FBXL18 (F-box and leucine rich repeat protein 18), Chlorocebus sabaeus

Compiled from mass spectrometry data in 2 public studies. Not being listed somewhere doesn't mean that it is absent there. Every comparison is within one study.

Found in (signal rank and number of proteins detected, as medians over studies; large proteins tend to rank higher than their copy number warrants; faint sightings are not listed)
  Vero E6 cells (Chlorocebus sabaeus with Severe acute respiratory syndrome coronavirus 2); #4000 of 6100 (1 study)
  COS-7 cells; #4600 of 7900 (1 study)
  Vero E6 cells; #4100 of 6100 (1 study)